**Rattus norvegicus Arl2bp – ADP-ribosylation factor-like protein 2-binding protein**

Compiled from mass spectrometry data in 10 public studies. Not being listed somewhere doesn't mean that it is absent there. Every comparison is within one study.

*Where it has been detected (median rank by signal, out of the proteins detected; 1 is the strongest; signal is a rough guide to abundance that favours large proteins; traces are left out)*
testis — #1300 of 2900 (3 studies, 1200 to 1400)
spinal cord — #3000 of 6000 (2 studies)
hippocampus — #4500 of 8500 (2 studies, 4300 to 4600)
INS-1E cells — #5300 of 10000 (1 study)
primitive heart tube — #4700 of 7100 (1 study)

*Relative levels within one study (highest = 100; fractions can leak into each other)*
testis 100, lung 19, kidney 13
fractions of INS-1E cells: cytoplasm 100, whole 29

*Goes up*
angiotumoroid (tumor cells plus microvascular fragments) vs microvascular fragment spheroid — angiotumoroids of primary rat breast tumor cells co-cultured with adipose-derived microvascular fragments in low-attachment culture vs spheroids of rat adipose-derived microvascular fragments grown in low-attachment culture — quantified only in Angiotumoroid (n=4)

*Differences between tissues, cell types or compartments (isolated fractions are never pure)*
cytoplasm vs total lysate — Rattus norvegicus INS-1E cells — 2.7-fold higher (n=3)
membrane fraction vs total lysate — Rattus norvegicus INS-1E cells — quantified only in total (n=3)
testis vs liver, both fresh frozen — Rattus norvegicus — quantified only in testis frozen (n=4)
testis vs kidney — Rattus norvegicus — 7.6-fold higher (n=4)